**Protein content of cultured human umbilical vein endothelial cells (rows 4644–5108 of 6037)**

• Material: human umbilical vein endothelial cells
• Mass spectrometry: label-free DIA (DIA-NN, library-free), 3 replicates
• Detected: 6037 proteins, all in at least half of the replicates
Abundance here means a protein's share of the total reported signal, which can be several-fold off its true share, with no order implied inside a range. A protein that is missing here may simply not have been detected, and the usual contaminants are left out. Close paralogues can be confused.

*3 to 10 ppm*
• ABCB6 [Q9NP58]
• ACVR1 [Q04771]
• ADAMTS4 [O75173]
• ADGRG1 [Q9Y653]
• AEBP2 [Q6ZN18]
• AGAP3 [Q96P47]
• AGO1 [Q9UL18]
• AGPAT4 [Q9NRZ5]
• AGTPBP1 [Q9UPW5]
• AHCYL1 [O43865]
• AKAP1 [Q92667]
• AKR1E2 [Q96JD6]
• ALG12 [Q9BV10]
• ALG6 [Q9Y672]
• ALG8 [Q9BVK2]
• AMMECR1L [Q6DCA0]
• ANAPC2 [Q9UJX6]
• ANKRD28 [O15084]
• ANKRD52 [Q8NB46]
• ANKZF1 [Q9H8Y5]
• AP3S2 [P59780]
• APOE [P02649]
• APPL2 [Q8NEU8]
• ARHGAP12 [Q8IWW6]
• ARHGAP21 [Q5T5U3]
• ARHGEF11 [O15085]
• ARID2 [Q68CP9]
• ARID4B [Q4LE39]
• ARL6 [Q9H0F7]
• ARL6IP6 [Q8N6S5]
• ARPIN [Q7Z6K5]
• ASAP1 [Q9ULH1]
• ATG16L1 [Q676U5]
• ATG2B [Q96BY7]
• ATG5 [Q9H1Y0]
• ATN1 [P54259]
• ATP11B [Q9Y2G3]
• ATP11C [Q8NB49]
• ATRIP [Q8WXE1]
• BAD [Q92934]
• BAIAP2 [Q9UQB8]
• BAZ2A [Q9UIF9]
• BCL7A/BCL7C/BCL7B [Q4VC05]
• BGN [P21810]
• BOD1L1 [Q8NFC6]
• BOLA2 [Q9H3K6]
• BRCC3 [P46736]
• BRD7 [Q9NPI1]
• BRMS1L [Q5PSV4]
• BTN2A1 [Q7KYR7]
• C3orf38 [Q5JPI3]
• C5orf22 [Q49AR2]
• C5orf24 [Q7Z6I8]
• CABCOCO1 [Q8IVU9]
• CABIN1 [Q9Y6J0]
• CAMSAP1 [Q5T5Y3]
• CARS2 [Q9HA77]
• CASP8 [Q14790]
• CBX2 [Q14781]
• CCDC154 [A6NI56]
• CCDC88A [Q3V6T2]
• CCDC88C [Q9P219]
• CCNB1 [P14635]
• CCNT2 [O60583]
• CCNYL1/CCNY [Q8N7R7]
• CDC42EP3 [Q9UKI2]
• CDC42EP4 [Q9H3Q1]
• CDK16 [Q00536]
• CEP104 [O60308]
• CEP170B [Q9Y4F5]
• CHAC2 [Q8WUX2]
• CHCHD7 [Q9BUK0]
• CHM [P24386]
• CHSY3 [Q70JA7]
• CLCC1 [Q96S66]
• CLCN3 [P51790]
• CLIP2 [Q9UDT6]
• CMIP [Q8IY22]
• CMSS1 [Q9BQ75]
• CNPY3 [Q9BT09]
• CNTNAP5 [Q8WYK1]
• COL1A1 [P02452]
• COMMD3 [Q9UBI1]
• COMTD1 [Q86VU5]
• COPS7B [Q9H9Q2]
• COQ8A [Q8NI60]
• CPQ [Q9Y646]
• CRIPT [Q9P021]
• CROT [Q9UKG9]
• CRTC3 [Q6UUV7]
• CSGALNACT2 [Q8N6G5]
• CUL7 [Q14999]
• CUTA [O60888]
• CYBC1 [Q9BQA9]
• CYTH1/CYTH2 [Q15438]
• CYTH2 [Q99418]
• DAB2IP [Q5VWQ8]
• DCBLD1 [Q8N8Z6]
• DCP1A [Q9NPI6]
• DDA1 [Q9BW61]
• DDX49 [Q9Y6V7]
• DGKQ [P52824]
• DHODH [Q02127]
• DHX32 [Q7L7V1]
• DHX33 [Q9H6R0]
• DHX40 [Q8IX18]
• DLGAP5 [Q15398]
• DMAP1 [Q9NPF5]
• DMWD [Q09019]
• DOCK5 [Q9H7D0]
• DPH2 [Q9BQC3]
• DPH5 [Q9H2P9]
• DUS3L [Q96G46]
• DVL2 [O14641]
• DYRK1A [Q13627]
• E2F4 [Q16254]
• ECD [O95905]
• EHBP1L1 [Q8N3D4]
• ELOA [Q14241]
• ELOC [Q15369]
• EML2 [O95834]
• ENAH [Q8N8S7]
• ENGASE [Q8NFI3]
• ENOSF1 [Q7L5Y1]
• EP300 [Q09472]
• EPHA5 [P54756]
• ERBB2 [P04626]
• ERG28 [Q9UKR5]
• FAM171A2/FAM171A1 [A8MVW0]
• FAM20B [O75063]
• FBN2 [P35556]
• FBXL2 [Q9UKC9]
• FBXO21 [O94952]
• FBXW9 [Q5XUX1]
• FIG4 [Q92562]
• FILIP1 [Q7Z7B0]
• FOXC2 [Q99958]
• FOXO1 [Q12778]
• FOXP1 [Q9H334]
• FTH1 [P02794]
• FURIN [P09958]
• GARRE1 [O15063]
• GATAD2B [Q8WXI9]
• GCC1 [Q96CN9]
• GCSH [P23434]
• GFOD1 [Q9NXC2]
• GIGYF1 [O75420]
• GIMAP2 [Q9UG22]
• GINS1 [Q14691]
• GNPTAB [Q3T906]
• GOLGA5 [Q8TBA6]
• GOLGA7 [Q7Z5G4]
• GPAM [Q9HCL2]
• GPCPD1 [Q9NPB8]
• GPR107 [Q5VW38]
• GRAMD1A [Q96CP6]
• GRK2 [P25098]
• GRK5 [P34947]
• GTF2H4 [Q92759]
• GTPBP6 [O43824]
• HAUS6 [Q7Z4H7]
• HAX1 [O00165]
• HEATR6 [Q6AI08]
• HELLS [Q9NRZ9]
• HGSNAT [Q68CP4]
• HINT3 [Q9NQE9]
• HSF1 [Q00613]
• HYI [Q5T013]
• IGFBP2 [P18065]
• IL4R [P24394]
• INCENP [Q9NQS7]
• INO80C [Q6PI98]
• INTS14 [Q96SY0]
• INTS8 [Q75QN2]
• IRAK1 [P51617]
• ISCA1 [Q9BUE6]
• ISCA2 [Q86U28]
• ISG20L2 [Q9H9L3]
• ITGA1 [P56199]
• ITGB4 [P16144]
• ITPKB/ITPKC [P27987]
• JMJD1C [Q15652]
• KATNB1 [Q9BVA0]
• KCTD21 [Q4G0X4]
• KIAA1191 [Q96A73]
• KIDINS220 [Q9ULH0]
• KIF13A/KIF13B [Q9H1H9]
• KIF22 [Q14807]
• KIFAP3 [Q92845]
• KIN [O60870]
• KIRREL1 [Q96J84]
• KLC2 [Q9H0B6]
• KLHL22 [Q53GT1]
• KMT2A [Q03164]
• KNOP1 [Q1ED39]
• KRT19 [P08727]
• KYAT1 [Q16773]
• LDB1 [Q86U70]
• LDLR [P01130]
• LENG8 [Q96PV6]
• LGALS7 [P47929]
• LGALS8 [O00214]
• LMBR1 [Q8WVP7]
• LMCD1 [Q9NZU5]
• LRRC14 [Q15048]
• LTBP2 [Q14767]
• LTV1 [Q96GA3]
• LY75 [O60449]
• MAGED1 [Q9Y5V3]
• MANSC1 [Q9H8J5]
• MAP2K7 [O14733]
• MAP3K4 [Q9Y6R4]
• MAP3K7 [O43318]
• MAP4K2 [Q12851]
• MARCHF6 [O60337]
• MARVELD1 [Q9BSK0]
• MECOM [Q03112]
• MED20 [Q9H944]
• MED27 [Q6P2C8]
• MED4 [Q9NPJ6]
• MEN1 [O00255]
• METTL16 [Q86W50]
• MEX3D [Q86XN8]
• MGRN1 [O60291]
• MIER1 [Q8N108]
• MIX23 [Q4VC31]
• MLF2 [Q15773]
• MORF4L1 [Q9UBU8]
• MRPL32 [Q9BYC8]
• MRPL33 [O75394]
• MSANTD2 [Q6P1R3]
• MSH3 [P20585]
• MTCL2 [O94964]
• MTMR1 [Q13613]
• MTRES1 [Q9P0P8]
• MYCBP2 [O75592]
• MYLK [Q15746]
• MYO18A [Q92614]
• NACC2 [Q96BF6]
• NADK [O95544]
• NARF [Q9UHQ1]
• NBEAL1 [Q6ZS30]
• NCAPD3 [P42695]
• NCKAP5L [Q9HCH0]
• NCOA3 [Q9Y6Q9]
• NDUFC2 [O95298]
• NEDD1 [Q8NHV4]
• NEDD4L [Q96PU5]
• NEK6 [Q9HC98]
• NFYB [P25208]
• NHERF1 [O14745]
• NUDT14 [O95848]
• NUDT3 [O95989]
• ORC5 [O43913]
• OSBPL10 [Q9BXB5]
• OSBPL11 [Q9BXB4]
• OSBPL2 [Q9H1P3]
• OTUD4 [Q01804]
• OTUD7B [Q6GQQ9]
• OXNAD1 [Q96HP4]
• OXR1 [Q8N573]
• PACS2 [Q86VP3]
• PANK3 [Q9H999]
• PARL [Q9H300]
• PBK [Q96KB5]
• PEX1 [O43933]
• PFDN6 [O15212]
• PGAP1 [Q75T13]
• PHC2 [Q8IXK0]
• PHF3 [Q92576]
• PHIP [Q8WWQ0]
• PHKG2 [P15735]
• PI4K2B [Q8TCG2]
• PIGN [O95427]
• PIGQ [Q9BRB3]
• PIH1D1 [Q9NWS0]
• PKP1 [Q13835]
• PLEKHA8 [Q96JA3]
• PLEKHG1 [Q9ULL1]
• PLEKHG5 [O94827]
• PLEKHM2 [Q8IWE5]
• POLA2 [Q14181]
• POLD3 [Q15054]
• POLG2 [Q9UHN1]
• POLR1D [P0DPB6]
• POLR3D [P05423]
• POP4 [O95707]
• PPIL2 [Q13356]
• PPM1B [O75688]
• PPP1R35 [Q8TAP8]
• PRAG1 [Q86YV5]
• PRCC [Q92733]
• PRIM1 [P49642]
• PRKAG2 [Q9UGJ0]
• PRKAR1B [P31321]
• PRKCB/PRKCA [P05771]
• PRKRIP1 [Q9H875]
• PRMT3 [O60678]
• PRMT9 [Q6P2P2]
• PRNP [P04156]
• PRPF39 [Q86UA1]
• PTP4A2/PTP4A1 [Q12974]
• PTPN2 [P17706]
• PTPRK [Q15262]
• R3HCC1 [Q9Y3T6]
• R3HDM4 [Q96D70]
• RAB2B [Q8WUD1]
• RAB33A/RAB33B [Q14088]
• RABEP1 [Q15276]
• RABL2A/RABL2B [Q9UBK7]
• RAD1 [O60671]
• RAD23A/RAD23B [P54725]
• RANBP10 [Q6VN20]
• RANBP9 [Q96S59]
• RAPGEF1 [Q13905]
• RAPGEF6/RAPGEF2 [Q8TEU7]
• RASAL2 [Q9UJF2]
• RBM33 [Q96EV2]
• RBPJ [Q06330]
• REEP4 [Q9H6H4]
• RETREG2 [Q8NC44]
• RFC3 [P40938]
• RFLNB [Q8N5W9]
• RFX1 [P22670]
• RGP1 [Q92546]
• RHBDF2 [Q6PJF5]
• RHOF [Q9HBH0]
• RILPL1 [Q5EBL4]
• RIOX2 [Q8IUF8]
• RLIG1 [Q8N999]
• RNASEH2B [Q5TBB1]
• RNF123 [Q5XPI4]
• RNF149 [Q8NC42]
• RNF2 [Q99496]
• RNF25 [Q96BH1]
• ROBO1 [Q9Y6N7]
• ROBO2/ROBO1 [Q9HCK4]
• RPE [Q96AT9]
• RPS6KA3/RPS6KA1 [P51812]
• RPUSD2 [Q8IZ73]
• RRP15 [Q9Y3B9]
• RSBN1 [Q5VWQ0]
• RSF1 [Q96T23]
• RSRC1 [Q96IZ7]
• RUNX1 [Q01196]
• RXRA/RXRB [P19793]
• S100A4 [P26447]
• SACS [Q9NZJ4]
• SCAI [Q8N9R8]
• SCD [O00767]
• SDF4 [Q9BRK5]
• SECISBP2L [Q93073]
• SELENBP1 [Q13228]
• SEMA4C [Q9C0C4]
• SETD1A [O15047]
• SFXN2 [Q96NB2]
• SGSM3 [Q96HU1]
• SGTB [Q96EQ0]
• SHMT1 [P34896]
• SHTN1 [A0MZ66]
• SIN3A [Q96ST3]
• SIN3B [O75182]
• SIPA1L2 [Q9P2F8]
• SLC25A35 [Q3KQZ1]
• SLC35B3 [Q9H1N7]
• SLC37A4 [O43826]
• SLC7A5 [Q01650]
• SLC7A6 [Q92536]
• SMARCD3/SMARCD2/SMARCD1 [Q6STE5]
• SMC2 [O95347]
• SMG1 [Q96Q15]
• SNX29 [Q8TEQ0]
• SNX33 [Q8WV41]
• SPATA18 [Q8TC71]
• SPG11 [Q96JI7]
• SPPL2B [Q8TCT7]
• SQLE [Q14534]
• SRBD1 [Q8N5C6]
• SRPK2 [P78362]
• STEAP3 [Q658P3]
• STIM2 [Q9P246]
• STK11IP [Q8N1F8]
• SULF2 [Q8IWU5]
• SUMO1P1/SUMO1 [G2XKQ0]
• SYDE1 [Q6ZW31]
• SYT11 [Q9BT88]
• SYT6 [Q5T7P8]
• TACC2 [O95359]
• TACSTD2 [P09758]
• TAF3 [Q5VWG9]
• TAF4 [O00268]
• TDG [Q13569]
• TDRKH [Q9Y2W6]
• TFPI2 [P48307]
• TGFBI [Q15582]
• TGS1 [Q96RS0]
• THAP12 [O43422]
• THAP5 [Q7Z6K1]
• THUMPD3 [Q9BV44]
• TIMP2 [P16035]
• TLN2 [Q9Y4G6]
• TMEM120B [A0PK00]
• TMEM123 [Q8N131]
• TMEM161A [Q9NX61]
• TMEM184C [Q9NVA4]
• TMEM87B [Q96K49]
• TNPO2 [O14787]
• TOR1AIP2 [Q8NFQ8]
• TPBG [Q13641]
• TRAPPC10 [P48553]
• TRAPPC2/TRAPPC2B [P0DI81]
• TRAPPC3 [O43617]
• TRAPPC9 [Q96Q05]
• TRIM24 [O15164]
• TRIM38 [O00635]
• TRIM65 [Q6PJ69]
• TRMT5 [Q32P41]
• TRPC4AP [Q8TEL6]
• TRPM4 [Q8TD43]
• TSPAN15 [O95858]
• TSSC4 [Q9Y5U2]
• TTC4 [O95801]
• TTF2 [Q9UNY4]
• TUBB8 [Q3ZCM7]
• TUBGCP5 [Q96RT8]
• TUT7 [Q5VYS8]
• TWNK [Q96RR1]
• TXNIP [Q9H3M7]
• TYW3 [Q6IPR3]
• TYW5 [A2RUC4]
• UBE2J2 [Q8N2K1]
• UBE2S [Q16763]
• UBE2W [Q96B02]
• UBN1 [Q9NPG3]
• UBTD2/UBTD1 [Q8WUN7]
• UBXN6 [Q9BZV1]
• UGCG [Q16739]
• ULK3 [Q6PHR2]
• UNC13B [O14795]
• UNG [P13051]
• USP11 [P51784]
• USP13 [Q92995]
• USP25 [Q9UHP3]
• USP34 [Q70CQ2]
• VMA22 [Q96NT0]
• VMP1 [Q96GC9]
• WDHD1 [O75717]
• WDR59 [Q6PJI9]
• WDR89 [Q96FK6]
• WNK4/WNK1/WNK2 [Q96J92]
• WWC2 [Q6AWC2]
• XPO6 [Q96QU8]
• YEATS2 [Q9ULM3]
• YPEL5 [P62699]
• ZC3H7A [Q8IWR0]
• ZDHHC20 [Q5W0Z9]
• ZDHHC5 [Q9C0B5]
• ZMYM2 [Q9UBW7]
• ZNF280C [Q8ND82]
• ZNF346 [Q9UL40]
• ZNF618 [Q5T7W0]
• ZNF806 [P0C7X5]
• ZNFX1 [Q9P2E3]
• ZSWIM8 [A7E2V4]
• ZWILCH [Q9H900]